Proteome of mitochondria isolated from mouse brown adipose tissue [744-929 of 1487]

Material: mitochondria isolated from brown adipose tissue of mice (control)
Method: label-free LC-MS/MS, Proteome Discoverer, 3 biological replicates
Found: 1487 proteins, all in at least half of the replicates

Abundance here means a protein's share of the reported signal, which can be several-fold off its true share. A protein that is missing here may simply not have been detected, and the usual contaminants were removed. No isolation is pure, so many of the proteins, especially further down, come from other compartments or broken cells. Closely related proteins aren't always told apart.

COX assembly mitochondrial protein homolog (Cmc1) [Q9CPZ8] | 58 ppm, usual location: mitochondrion
Cytochrome c oxidase subunit 1 (Mtco1) [P00397] | 58 ppm, usual location: mitochondrion
tRNA methyltransferase 10 homolog C (Trmt10c) [Q3UFY8] | 58 ppm, usual location: mitochondrion
Dolichyl-diphosphooligosaccharide--protein glycosyltransferase subunit 1 (Rpn1) [Q91YQ5] | 58 ppm, usual location: endoplasmic reticulum
NAD(P) transhydrogenase, mitochondrial (Nnt) [Q61941] | 56 ppm, usual location: mitochondrion
Protein NipSnap homolog 1 (Nipsnap1) [O55125] | 56 ppm, usual location: mitochondrion
Small ribosomal subunit protein mS26 (Mrps26) [Q80ZS3] | 56 ppm, usual location: mitochondrion
L-2-hydroxyglutarate dehydrogenase, mitochondrial (L2hgdh) [Q91YP0] | 56 ppm, usual location: mitochondrion
Basement membrane-specific heparan sulfate proteoglycan core protein (Hspg2) [Q05793] | 56 ppm, usual location: secreted and extracellular space
Clathrin heavy chain 1 (Cltc) [Q68FD5] | 55 ppm, usual location: cytoplasmic vesicle membrane and membrane
Serine beta-lactamase-like protein LACTB, mitochondrial (Lactb) [Q9EP89] | 55 ppm, usual location: mitochondrion
Peroxisomal bifunctional enzyme (Ehhadh) [Q9DBM2] | 55 ppm, usual location: peroxisome
Troponin C, skeletal muscle (Tnnc2) [P20801] | 55 ppm
Glyoxylate reductase/hydroxypyruvate reductase (Grhpr) [Q91Z53] | 55 ppm
Roquin-2 (Rc3h2) [P0C090] | 55 ppm, usual location: cytoplasm and p-body
39S ribosomal protein L43, mitochondrial (Mrpl43) [Q5RL20] | 55 ppm
Frataxin, mitochondrial (Fxn) [O35943] | 54 ppm, usual location: mitochondrion and cytoplasm
Peptidyl-prolyl cis-trans isomerase B (Ppib) [P24369] | 54 ppm, usual location: endoplasmic reticulum and melanosome
Tubulin beta-4B chain (Tubb4b) [P68372] | 54 ppm, usual location: cytoplasm and cytoskeleton
Thioredoxin (Txn) [P10639] | 54 ppm, usual location: nucleus and cytoplasm
Chymase (Cma1) [P21844] | 54 ppm, usual location: secreted and cytoplasmic granule
Coiled-coil domain-containing protein 127 (Ccdc127) [Q3TC33] | 54 ppm
Lysosome-associated membrane glycoprotein 2 (Lamp2) [P17047] | 54 ppm, usual location: lysosome and endosome membrane
m-AAA protease-interacting protein 1, mitochondrial (Maip1) [Q8BHE8] | 53 ppm, usual location: mitochondrion
4-hydroxyphenylpyruvate dioxygenase-like protein (Hpdl) [Q8K248] | 53 ppm, usual location: mitochondrion
Large ribosomal subunit protein uL4m (Mrpl4) [Q9DCU6] | 53 ppm, usual location: mitochondrion
Retinol dehydrogenase 14 (Rdh14) [Q9ERI6] | 53 ppm
Electrogenic aspartate/glutamate antiporter SLC25A12, mitochondrial (Slc25a12) [Q8BH59] | 52 ppm, usual location: mitochondrion
Apolipoprotein C-I (Apoc1) [P34928] | 52 ppm, usual location: secreted
Coenzyme Q10A (Coq10a) [A0A1W2P7J1] | 52 ppm
Reactive oxygen species modulator 1 (Romo1) [P60603] | 52 ppm, usual location: mitochondrion
Fatty acid-binding protein, heart (Fabp3) [P11404] | 51 ppm, usual location: cytoplasm
Ryanodine receptor 2 (Ryr2) [E9Q401] | 51 ppm, usual location: sarcoplasmic reticulum membrane
Peroxiredoxin-2 (Prdx2) [Q61171] | 51 ppm, usual location: cytoplasm
Probable arginine--tRNA ligase, mitochondrial (Rars2) [Q3U186] | 51 ppm, usual location: mitochondrion
B-cell receptor-associated protein 31 (Bcap31) [Q61335] | 51 ppm, usual location: endoplasmic reticulum
NAD(P)H pyrophosphatase NUDT13, mitochondrial (Nudt13) [Q8JZU0] | 51 ppm, usual location: mitochondrion
Mitochondrial import inner membrane translocase subunit Tim10 B (Timm10b) [Q9WV96] | 51 ppm, usual location: mitochondrion
Fibrinogen gamma chain (Fgg) [Q8VCM7] | 51 ppm, usual location: secreted
LIM domain-binding protein 3 (Ldb3) [E9PYJ9] | 50 ppm
Translation factor Guf1, mitochondrial (Guf1) [Q8C3X4] | 50 ppm, usual location: mitochondrion
Transmembrane emp24 domain-containing protein 10 (Tmed10) [Q9D1D4] | 50 ppm, usual location: endoplasmic reticulum and Golgi
Alanine--tRNA ligase, mitochondrial (Aars2) [Q14CH7] | 50 ppm, usual location: mitochondrion
Glutathione peroxidase 1 (Gpx1) [P11352] | 50 ppm, usual location: cytoplasm and mitochondrion
F-actin-capping protein subunit alpha-1 (Capza1) [P47753] | 49 ppm, usual location: cytoplasm and cytoskeleton
Pro-cathepsin H (Ctsh) [P49935] | 49 ppm, usual location: lysosome
Phosphatidate phosphatase LPIN1 (Lpin1) [Q91ZP3] | 48 ppm, usual location: mitochondrion and cytoplasm
Mitochondrial intermediate peptidase (Mipep) [A6H611] | 48 ppm, usual location: mitochondrion
Vinculin (Vcl) [Q64727] | 48 ppm, usual location: cell membrane and cell junction
HIG1 domain family member 1A, mitochondrial (Higd1a) [A0A1L1ST61] | 48 ppm
Thioredoxin, mitochondrial (Txn2) [G3UZY2] | 48 ppm
Eukaryotic translation initiation factor 4 gamma 1 (Eif4g1) [Q6NZJ6] | 48 ppm, usual location: cytoplasm and nucleus
Mitochondrial import inner membrane translocase subunit Tim17-A (Timm17a) [Q9Z0V8] | 48 ppm, usual location: mitochondrion
Mitochondrial import inner membrane translocase subunit Tim17-B (Timm17b) [Q9Z0V7] | 47 ppm, usual location: mitochondrion
Cytochrome c oxidase assembly factor 6 homolog (Coa6) [Q8BGD8] | 47 ppm, usual location: mitochondrion
Apolipoprotein A-II (Apoa2) [P09813] | 47 ppm, usual location: secreted
Large ribosomal subunit protein uL22 (Rpl17) [Q9CPR4] | 47 ppm, usual location: cytoplasm
3'(2'),5'-bisphosphate nucleotidase 1 (Bpnt1) [Q9Z0S1] | 47 ppm
BCL2/adenovirus E1B 19 kDa protein-interacting protein 3 (Bnip3) [O55003] | 46 ppm, usual location: mitochondrion
Hydroxyacylglutathione hydrolase, mitochondrial (Hagh) [Q99KB8] | 46 ppm, usual location: mitochondrion and cytoplasm
Putative phospholipase B-like 2 (Plbd2) [Q3TCN2] | 46 ppm, usual location: lysosome
Large ribosomal subunit protein eL18 (Rpl18) [P35980] | 46 ppm, usual location: cytoplasm and cytosol
Branched-chain alpha-ketoacid dehydrogenase kinase (Bckdk) [O55028] | 46 ppm, usual location: mitochondrion
Mitochondrial intermembrane space import and assembly protein 40 (Chchd4) [Q8VEA4] | 46 ppm, usual location: mitochondrion
Large ribosomal subunit protein mL66 (Mrps18a) [Q99N85] | 46 ppm, usual location: mitochondrion
Apolipoprotein A-IV (Apoa4) [P06728] | 46 ppm, usual location: secreted
Iron-sulfur clusters transporter ABCB7, mitochondrial (Abcb7) [Q61102] | 45 ppm, usual location: mitochondrion
Small ribosomal subunit protein mS37 (Chchd1) [Q9CQA6] | 45 ppm, usual location: mitochondrion and nucleus
Succinate dehydrogenase assembly factor 2, mitochondrial (Sdhaf2) [Q8C6I2] | 45 ppm, usual location: mitochondrion
Optic atrophy 3 protein homolog (Opa3) [Q505D7] | 45 ppm, usual location: mitochondrion
Lipoyl synthase, mitochondrial (Lias) [Q99M04] | 45 ppm, usual location: mitochondrion
Cytochrome c oxidase assembly protein COX16 homolog, mitochondrial (Gm20498) [E9PVN6] | 45 ppm
Serum paraoxonase/lactonase 3 (Pon3) [Q62087] | 45 ppm, usual location: secreted and extracellular space
Insulin-degrading enzyme (Ide) [Q9JHR7] | 45 ppm, usual location: cytoplasm and cytosol
Extended synaptotagmin-1 (Esyt1) [Q3U7R1] | 45 ppm, usual location: endoplasmic reticulum and cell membrane
Solute carrier family 25 member 16 (Slc25a16) [Q8C0K5] | 45 ppm, usual location: mitochondrion
Myosin-binding protein C, fast-type (Mybpc2) [Q5XKE0] | 44 ppm
Polypeptide N-acetylgalactosaminyltransferase 2 (Galnt2) [Q6PB93] | 44 ppm, usual location: Golgi and secreted
Large ribosomal subunit protein uL10m (Mrpl10) [Q3TBW2] | 44 ppm, usual location: mitochondrion
Small ribosomal subunit protein uS3 (Rps3) [P62908] | 44 ppm, usual location: cytoplasm and nucleus
Myelin basic protein (Mbp) [P04370] | 43 ppm, usual location: myelin membrane and cytoplasm
Large ribosomal subunit protein eL28 (Rpl28) [P41105] | 43 ppm, usual location: cytoplasm
Isopentenyl-diphosphate Delta-isomerase (Idi1) [G3XA48] | 43 ppm
Ras-related protein Rab-8A (Rab8a) [P55258] | 43 ppm, usual location: cell membrane and Golgi
Small ribosomal subunit protein mS40 (Mrps18b) [Q99N84] | 43 ppm, usual location: mitochondrion
Glutamine synthetase (Glul) [P15105] | 43 ppm, usual location: cytoplasm and cytosol
Lamin-B1 (Lmnb1) [P14733] | 43 ppm, usual location: nucleus
Large ribosomal subunit protein uL18m (Mrpl18) [Q9CQL5] | 43 ppm, usual location: mitochondrion
Pyrroline-5-carboxylate reductase 2 (Pycr2) [Q922Q4] | 42 ppm, usual location: cytoplasm and mitochondrion
Solute carrier family 25 member 33 (Slc25a33) [Q3TZX3] | 42 ppm, usual location: mitochondrion
Phenylalanine--tRNA ligase, mitochondrial (Fars2) [Q99M01] | 41 ppm, usual location: mitochondrion
Actin, alpha skeletal muscle (Acta1) [P68134] | 41 ppm, usual location: cytoplasm and cytoskeleton
Ras-related protein Rap-1b (Rap1b) [Q99JI6] | 41 ppm, usual location: cell membrane and cytoplasm
Alpha-mannosidase 2 (Man2a1) [P27046] | 41 ppm, usual location: Golgi
Dehydrogenase/reductase SDR family member 1 (Dhrs1) [Q99L04] | 41 ppm, usual location: endoplasmic reticulum
Carbonyl reductase [NADPH] 2 (Cbr2) [P08074] | 41 ppm, usual location: mitochondrion
Neurolysin, mitochondrial (Nln) [Q91YP2] | 41 ppm, usual location: mitochondrion and cytoplasm
Calpain-2 catalytic subunit (Capn2) [O08529] | 40 ppm, usual location: cytoplasm and cell membrane
Surfeit locus protein 1 (Surf1) [P09925] | 40 ppm, usual location: mitochondrion
Galectin-3-binding protein (Lgals3bp) [Q07797] | 40 ppm, usual location: secreted and extracellular space
Nicotinamide/nicotinic acid mononucleotide adenylyltransferase 3 (Nmnat3) [Q99JR6] | 40 ppm, usual location: mitochondrion
Large ribosomal subunit protein uL10 (Rplp0) [P14869] | 40 ppm, usual location: nucleus and cytoplasm
Plectin (Plec) [Q9QXS1] | 40 ppm, usual location: cytoplasm and cytoskeleton
Amino acid transporter (Slc1a5) [Q9ESU7] | 40 ppm
Guanine nucleotide-binding protein subunit gamma (Gng12) [A0A0N4SW28] | 40 ppm
Membrane-associated progesterone receptor component 1 (Pgrmc1) [O55022] | 39 ppm, usual location: microsome membrane and endoplasmic reticulum
Iron-sulfur cluster assembly 1 homolog, mitochondrial (Isca1) [Q9D924] | 39 ppm, usual location: mitochondrion
Small integral membrane protein 8 (Smim8) [Q9CQQ0] | 39 ppm, usual location: membrane
Protoporphyrinogen oxidase (Ppox) [P51175] | 38 ppm, usual location: mitochondrion
Large ribosomal subunit protein uL1 (Rpl10a) [P53026] | 38 ppm, usual location: cytoplasm
Collagen alpha-2(I) chain (Col1a2) [Q01149] | 38 ppm, usual location: secreted and extracellular space
Enoyl-CoA hydratase domain-containing protein 2, mitochondrial (Echdc2) [Q3TLP5] | 38 ppm, usual location: mitochondrion
Galectin-1 (Lgals1) [P16045] | 38 ppm, usual location: secreted and extracellular space
Striated muscle-specific serine/threonine-protein kinase (Speg) [Q62407] | 38 ppm, usual location: nucleus
Mitochondrial nucleoid factor 1 (Uqcc2) [D3Z4C9] | 37 ppm
Non-POU domain-containing octamer-binding protein (Nono) [Q99K48] | 37 ppm, usual location: nucleus and nucleolus
Protein SCO2 homolog, mitochondrial (Sco2) [Q8VCL2] | 37 ppm, usual location: mitochondrion
Fibrillin-1 (Fbn1) [Q61554] | 37 ppm, usual location: secreted and extracellular space
Mitochondrial import inner membrane translocase subunit Tim23 (Timm23) [Q9WTQ8] | 36 ppm, usual location: mitochondrion
Prenylcysteine oxidase 1 (Pcyox1) [Q9CQF9] | 36 ppm, usual location: lysosome
Integrin beta-1 (Itgb1) [P09055] | 36 ppm, usual location: cell membrane and cell projection
Dynein axonemal heavy chain 3 (Dnah3) [Q8BW94] | 36 ppm, usual location: cytoplasm and cytoskeleton
Collagen alpha-2(VI) chain (Col6a2) [Q02788] | 36 ppm, usual location: secreted and extracellular space
Mitochondrial import receptor subunit TOM40B (Tomm40l) [Q9CZR3] | 35 ppm, usual location: mitochondrion
Small ribosomal subunit protein uS17m (Mrps17) [Q9CQE3] | 35 ppm, usual location: mitochondrion
Acylphosphatase-2 (Acyp2) [P56375] | 35 ppm
Protein-L-isoaspartate O-methyltransferase (Pcmt1) [E0CYV0] | 35 ppm
H-2 class II histocompatibility antigen, A beta chain (H2-Ab1) [P14483] | 34 ppm, usual location: membrane
Neuroplastin (Nptn) [P97300] | 34 ppm, usual location: cell membrane and postsynaptic density
Dihydropteridine reductase (Qdpr) [Q8BVI4] | 34 ppm
AMP deaminase 3 (Ampd3) [O08739] | 34 ppm
Protein-glutamine gamma-glutamyltransferase 2 (Tgm2) [P21981] | 34 ppm, usual location: cytoplasm and cytosol
Cardiolipin synthase (CMP-forming) (Crls1) [Q80ZM8] | 34 ppm, usual location: mitochondrion
Ubiquinol-cytochrome c reductase complex assembly factor 6 (Uqcc6) [Q8BTC1] | 34 ppm, usual location: mitochondrion
Large ribosomal subunit protein bL21m (Mrpl21) [Q9D1N9] | 34 ppm, usual location: mitochondrion
Protein PRRC2A (Prrc2a) [Q7TSC1] | 33 ppm, usual location: cytoplasm and nucleus
Large ribosomal subunit protein mL55 (Mrpl55) [Q9CZ83] | 33 ppm, usual location: mitochondrion
cAMP-dependent protein kinase type II-beta regulatory subunit (Prkar2b) [P31324] | 33 ppm, usual location: cytoplasm and cell membrane
Small ribosomal subunit protein uS11m (Mrps11) [Q9DCA2] | 33 ppm, usual location: mitochondrion
Haloacid dehalogenase-like hydrolase domain-containing 5 (Hdhd5) [Q91WM2] | 33 ppm
Annexin A1 (Anxa1) [P10107] | 33 ppm, usual location: nucleus and cytoplasm
Myozenin-1 (Myoz1) [Q9JK37] | 33 ppm, usual location: nucleus and cell projection
Ras-related protein R-Ras (Rras) [P10833] | 33 ppm, usual location: cell membrane
Electrogenic sodium bicarbonate cotransporter 1 (Slc4a4) [O88343] | 33 ppm, usual location: basolateral cell membrane and cell membrane
Mitochondrial import receptor subunit TOM6 homolog (Tomm6) [Q9CQN3] | 32 ppm, usual location: mitochondrion
Thymidylate kinase (Dtymk) [P97930] | 32 ppm
Protein MIX23 (Mix23) [Q8R3Q6] | 32 ppm
Heterochromatin protein 1-binding protein 3 (Hp1bp3) [Q3TEA8] | 32 ppm, usual location: nucleus and chromosome
Translation initiation factor IF-2, mitochondrial (Mtif2) [Q91YJ5] | 32 ppm, usual location: mitochondrion
Septin-2 (Septin2) [P42208] | 32 ppm, usual location: cytoplasm and cytoskeleton
EH domain-containing protein 4 (Ehd4) [Q9EQP2] | 32 ppm, usual location: early endosome membrane and recycling endosome membrane
Microtubule-actin cross-linking factor 1, isoforms 1/2/3/4 (Macf1) [Q9QXZ0] | 31 ppm, usual location: cytoplasm and cytoskeleton
H-2 class I histocompatibility antigen, D-B alpha chain (H2-D1) [P01899] | 31 ppm, usual location: membrane
Serine protease HTRA2, mitochondrial (Htra2) [Q9JIY5] | 31 ppm, usual location: mitochondrion
Mitochondrial import inner membrane translocase subunit Tim22 (Timm22) [Q9CQ85] | 30 ppm, usual location: mitochondrion
Small ribosomal subunit protein eS4 (Rps4x) [P62702] | 30 ppm, usual location: cytoplasm and nucleus
Gene model 561, (NCBI) (Smim26) [Q3V460] | 30 ppm
Protein HTATIP2 (Htatip2) [Q9Z2G9] | 30 ppm, usual location: cytoplasm
Protein FMC1 homolog (Fmc1) [Q9CR13] | 29 ppm, usual location: mitochondrion
Obscurin (Obscn) [A2AAJ9] | 29 ppm, usual location: cytoplasm and myofibril
ATP synthase mitochondrial F1 complex assembly factor 1 (Atpaf1) [H3BLL2] | 29 ppm
Myosin light polypeptide 6 (Myl6) [A0A1W2P6F6] | 29 ppm
Aldehyde dehydrogenase (Aldh3a2) [B1ATI0] | 29 ppm
ER membrane protein complex subunit 1 (Emc1) [Q8C7X2] | 29 ppm, usual location: endoplasmic reticulum
Myosin-3 (Myh3) [P13541] | 29 ppm, usual location: cytoplasm and myofibril
Pentatricopeptide repeat-containing protein 2, mitochondrial (Ptcd2) [Q8R3K3] | 29 ppm, usual location: mitochondrion
Elongation factor 1-delta (Eef1d) [P57776] | 29 ppm, usual location: nucleus
Troponin I, fast skeletal muscle (Tnni2) [A2A6K0] | 29 ppm
Brain acid soluble protein 1 (Basp1) [Q91XV3] | 28 ppm, usual location: cell membrane and cell projection
Small ribosomal subunit protein eS1 (Rps3a) [P97351] | 28 ppm, usual location: cytoplasm and nucleus
Serine/threonine-protein kinase MRCK beta (Cdc42bpb) [Q7TT50] | 28 ppm, usual location: cytoplasm and cell membrane
Ubiquinone biosynthesis protein COQ4 homolog, mitochondrial (Coq4) [B7ZCV4] | 28 ppm
Nondiscriminating glutamyl-tRNA synthetase EARS2, mitochondrial (Ears2) [Q9CXJ1] | 28 ppm, usual location: mitochondrion
Iron-sulfur cluster co-chaperone protein HscB (Hscb) [A0A0R4J0T0] | 28 ppm
Solute carrier family 25 member 44 (Slc25a44) [Q8BGF9] | 28 ppm, usual location: mitochondrion
Platelet factor 4 (Pf4) [Q9Z126] | 28 ppm, usual location: secreted
Malectin (Mlec) [Q6ZQI3] | 28 ppm, usual location: endoplasmic reticulum
Sphingosine-1-phosphate lyase 1 (Sgpl1) [Q8R0X7] | 28 ppm, usual location: endoplasmic reticulum
Mitochondrial fission 1 protein (Fis1) [Q9CQ92] | 28 ppm, usual location: mitochondrion and peroxisome
Large ribosomal subunit protein bL20m (Mrpl20) [Q9CQL4] | 27 ppm, usual location: mitochondrion
Alpha-soluble NSF attachment protein (Napa) [Q9DB05] | 27 ppm, usual location: cell membrane
Catechol O-methyltransferase (Comt) [O88587] | 27 ppm, usual location: cytoplasm and cell membrane
Predicted gene, 56451 (Gm56451) [A0A338P6I9] | 27 ppm
Large neutral amino acids transporter small subunit 3 (Slc43a1) [Q8BSM7] | 27 ppm, usual location: cell membrane and apical cell membrane
Dephospho-CoA kinase domain-containing protein (Dcakd) [Q8BHC4] | 27 ppm
Large ribosomal subunit protein uL24 (Rpl26) [P61255] | 27 ppm, usual location: cytoplasm